# GIS2, mRNA-binding translational activator in Candida albicans

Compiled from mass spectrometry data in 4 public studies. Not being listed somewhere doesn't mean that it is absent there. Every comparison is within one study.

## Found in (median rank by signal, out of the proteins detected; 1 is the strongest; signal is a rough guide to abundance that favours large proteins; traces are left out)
• cultured cells | rank 1000 of 3600 (3 studies, 780 to 1900)
• bone marrow-derived macrophages (Mus musculus with Candida albicans) | rank 2300 of 9300 (1 study)

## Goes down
• Lee medium vs YNB minimal medium, in Candida albicans SC5314 cells: 9.6-fold (n=4)
• 15 min copper stress vs before copper, wild type, in Candida albicans cells: 1.5-fold (n=3)
• 60 min copper stress vs before copper, wild type, in Candida albicans cells: 1.9-fold (n=2)